PF3D7_0521000, Uncharacterized protein in Plasmodium falciparum

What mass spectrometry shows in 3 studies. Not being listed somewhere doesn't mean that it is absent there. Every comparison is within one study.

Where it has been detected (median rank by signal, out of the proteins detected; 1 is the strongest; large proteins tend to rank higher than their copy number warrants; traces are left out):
• gametocytes | rank 710 of 4300 (1 study)
• cultured cells | rank 1400 of 3800 (2 studies)
• asexual blood stage (Plasmodium falciparum with Homo sapiens) | rank 3100 of 5900 (1 study)